Nuclear pore glycoprotein p62 (nup62.L), Xenopus laevis

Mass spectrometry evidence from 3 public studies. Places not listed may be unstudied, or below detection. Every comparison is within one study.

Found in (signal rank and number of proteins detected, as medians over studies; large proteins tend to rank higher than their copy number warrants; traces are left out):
• oocytes — rank 950 of 5100 (1 study)

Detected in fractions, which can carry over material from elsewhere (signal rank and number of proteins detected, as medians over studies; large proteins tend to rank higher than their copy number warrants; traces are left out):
• egg extract, chromatin — rank 110 of 460 (1 study)

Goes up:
• sucrose gradient fraction 10 of interphase egg extract from Xenopus laevis; Ran-L43E and PEG 3350 (lamin assembly conditions) vs buffer only: 6.7x (n=3)